## Lipid composition of ventricles from non-transgenic female mice on standard chow (1 to 255 of 510)

Heart ventricles were taken from 26-week-old female C57BL/6 mice without the cardiomyopathy transgene, fed standard chow and fasted for 6 hours before collection. Lipids were extracted with chloroform–methanol and measured by targeted LC-MS/MS against a fixed panel of several hundred species across phospholipid, sphingolipid, glycerolipid, sterol and acylcarnitine classes. These mice serve as healthy controls in a study of dilated cardiomyopathy and dietary plasmalogen precursors.

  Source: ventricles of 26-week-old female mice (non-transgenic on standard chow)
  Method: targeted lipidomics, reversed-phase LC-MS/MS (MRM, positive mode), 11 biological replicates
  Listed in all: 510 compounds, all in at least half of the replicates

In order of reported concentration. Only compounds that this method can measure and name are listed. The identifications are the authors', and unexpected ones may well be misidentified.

  FA 18:0
  FA 16:0
  TG 54:3
  Cholesterol
  TG 54:4
  TG 52:2
  PC 16:0_22:6
  TG 52:3
  PC 18:0_22:6
  PE 18:0_22:6
  PC 16:0_20:4
  PE 16:0_22:6
  PC 16:0_18:1
  PC 16:0_18:2
  TG 54:5
  FA 18:1
  TG 50:1
  DG 18:1_18:1
  TG 52:4
  TG 56:7
  TG 56:6
  TG 50:2
  PI 18:0_20:4
  PC 18:0_20:4
  TG 54:2
  PC 16:0_16:0
  PE P-16:0/22:6
  FA 18:2
  TG 58:8
  TG 52:5
  PE 18:0_20:4
  PE P-18:1/22:6
  PC 18:0_18:1
  PE 18:1_22:6
  TG 52:1
  PC 38:6
  DG 16:0_18:1
  PE P-18:0/22:6
  PC 18:0_18:2
  CE 18:2
  DG 18:0_20:4
  TG 54:6
  TG 48:0
  PC 38:5
  TG 50:3
  TG 56:8
  PS 40:6
  PC 40:8
  PG 34:1
  PC 18:1_18:2
  PC 18:1_22:6
  TG 58:9
  LPE 22:6
  DG 18:1_18:2
  PC P-16:0/22:6
  TG 48:1
  DG 18:0_18:1
  SM 18:1;O2/16:0
  LPC 16:0
  PC 38:4
  FA 22:6
  PI 36:2
  PC 18:1_18:1
  FA 20:4
  PS 40:5
  SM 40:1;O2
  TG 54:7
  TG 50:0
  CE 20:4
  LPC 18:0
  SM 38:1;O2
  TG 48:2
  DG 18:0_18:2
  FA 20:3
  PC 18:0_22:5 or PC 20:1_20:4
  TG 53:2
  DG 16:0_18:2
  CE 18:1
  SM 18:1;O2/18:0 or SM 16:1;O2/20:0
  LPE 18:0
  PE 18:0_22:5
  PC 40:7
  PS 38:3
  LPC 22:6
  PC 32:1
  PE 18:0_18:2
  TG 58:10
  TG 51:2
  DG 16:0_16:0
  PE 38:5
  TG 49:1
  PC 16:0_18:0
  DG 18:1_22:6
  TG 48:3
  PE P-16:0/20:4
  DG 16:0_22:6
  FA 16:1
  SM 18:1;O2/24:1
  PC O-16:0/22:6
  Cer 18:1;O2/22:0
  PC 16:0_20:3
  FA 22:5
  PS 36:1
  CE 16:0
  PE 18:0_18:1
  PE P-18:0/20:4
  TG 54:1
  SM 18:1;O2/24:0
  FA 15:0
  PC P-38:5
  PE 16:0_20:4
  PC 18:0_22:5
  TG 50:4
  TG 51:1
  PE P-18:0/18:2
  PI 18:0_22:6
  PE P-16:0/22:5
  CE 16:1
  CE 22:6
  PI 18:0_20:3
  PC O-34:1
  FA 22:4
  LPC 18:1
  TG 56:9
  PG 36:2
  PE 16:0_18:1
  LPE 16:0
  PE 16:0_18:2
  PS 38:4
  SM 38:3;O2
  DG 18:2_18:2
  PC P-16:0/20:4
  PC 18:0_20:3
  Cer 18:1;O2/24:1
  SM 18:2;O2/20:0
  PE P-20:0/22:6
  TG 54:0
  FA 20:2
  PE 18:1_18:2
  PC P-18:1/22:6
  PC 14:0_16:0
  PC 17:0_22:6
  PE P-18:1/20:4
  SM 39:1;O2
  SM 18:2;O2/22:0
  PI 18:1_18:2
  PE P-18:0/22:5
  TG 51:0
  PI 16:0_20:4
  LPE 18:1
  Cer 18:1;O2/24:0
  Ubiquinone
  LPC 18:2
  PE P-16:0/18:2
  FA 17:1
  PS 36:2
  DG 18:1_20:4
  PC 18:2_18:2
  SM 41:1;O2
  PI 38:5
  PE P-17:0/22:6
  Cer 18:1;O2/20:0
  PC 38:2
  PE P-18:1/18:2
  LPC 20:4
  PE P-18:1/22:5
  DG 18:0_22:6
  CE 18:3
  LPE 20:4
  PC O-38:5
  PC 16:0_18:3
  PC P-16:0/18:1
  LPC 15:0
  FA 18:3
  PC 31:0
  PI 18:0_18:1
  PC 17:0_18:1
  PC O-16:0/16:0
  DG 16:1_18:1
  DG 18:2_22:6
  Cer 18:2;O2/22:0
  DG 16:0_20:4
  PA 34:1
  SM 35:1;O2
  PG 36:1
  PC 16:1_22:6
  Cer 18:1;O2/23:0
  PC 33:1
  PI 18:0_22:5
  SM 37:1;O2
  PC O-40:7
  LPE 18:2
  PE 18:1_18:1
  PE 17:0_22:6
  PC O-34:2
  DG 18:1_22:5
  DG 18:1_20:3
  PE O-16:0/22:6
  PC P-18:0/22:6
  CE 20:5
  PC 17:0_18:2
  PC P-16:0/18:2
  SM 18:0;O2/16:0
  PC 17:0_20:4
  CE 15:0
  PE 18:0_20:3
  PC O-16:0/20:4
  DG 16:0_22:5
  PE P-16:0/18:1
  PE P-16:0/22:4
  SM 42:3
  DG 18:1_18:3
  PI 34:1
  PE 18:0_22:4
  PC 18:0_22:4
  PC 16:0_20:5
  DG 16:0_16:1
  SM 36:2;O2
  PC 18:1_20:3
  PC 16:1_18:2
  PC 33:0
  CE 20:3
  PC 15:0_22:6
  PC 18:2_20:5
  DG 14:0_16:0
  PC P-16:0/16:0
  Cer 18:1;O2/16:0
  LPC 22:5
  LPE P-16:0
  PI 38:6
  PE P-18:0/18:1
  DG 14:0_18:2
  Cer 18:1;O2/18:0
  TG O-52:2
  PE P-20:1/22:6
  PE 15-MHDA_22:6
  FA 20:5
  SM 18:2;O2/24:0
  DG 18:2_20:4
  Cer 18:2;O2/24:0
  PE P-20:0/20:4
  PE O-18:0/22:6
  PC 42:7
  LPE P-18:0
  PE P-18:0/22:4
  Cer 18:2;O2/24:1
  Cer 18:2;O2/23:0
  PC 16:1_20:4
  PE O-38:5
  PC 32:2
  PC 42:8
  PI 34:0
  PE 16:0_16:1
  Cer 18:1;O2/21:0
  TG O-50:1

Free palmitic and stearic acid, cholesterol and triglycerides such as TG 54:3 and TG 52:2 rank highest. Phosphatidylcholines and phosphatidylethanolamines carrying docosahexaenoic acid (22:6), such as PC 16:0_22:6 and PE 18:0_22:6, are prominent, as expected for cardiac membranes. Only lipids included in the targeted panel could be ranked.